== At1g48950, C3HC zinc finger-like protein, Arabidopsis thaliana ==

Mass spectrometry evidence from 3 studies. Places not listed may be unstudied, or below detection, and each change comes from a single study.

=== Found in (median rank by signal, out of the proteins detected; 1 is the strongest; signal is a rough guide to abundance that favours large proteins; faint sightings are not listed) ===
- cell suspension culture  #3200 of 4800 (1 study)
- whole plant  #4900 of 10000 (1 study)

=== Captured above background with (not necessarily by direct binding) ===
- streptavidin pull-downs from biotin-treated 7-day-old Arabidopsis thaliana seedlings | GBPL3-TurboID-3HA pull-down vs wild-type control pull-down | quantified only in GBPL3 bait (n=2)